smpB (SsrA-binding protein) in Pseudomonas putida

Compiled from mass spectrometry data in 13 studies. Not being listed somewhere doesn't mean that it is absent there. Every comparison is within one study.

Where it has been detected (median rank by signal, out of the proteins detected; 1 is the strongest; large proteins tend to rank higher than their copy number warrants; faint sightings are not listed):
  cultured cells [rank 1100 of 2000 (13 studies, middle half 990 to 1200)]

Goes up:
  isoprenol vs no isoprenol — Pseudomonas putida KT2440 strain HGL0638 cultured in M9 glucose medium — 1.5x (n=3)

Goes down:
  CRISPRi PP_0812+PP_0813+PP_1317 vs control strain — Pseudomonas putida KT2440 CRISPRi strains engineered for isoprenol production — 1.9x (n=3)
  CRISPRi PP_0812+PP_0813+PP_4189 vs control strain — Pseudomonas putida KT2440 CRISPRi strains engineered for isoprenol production — 1.6x (n=3)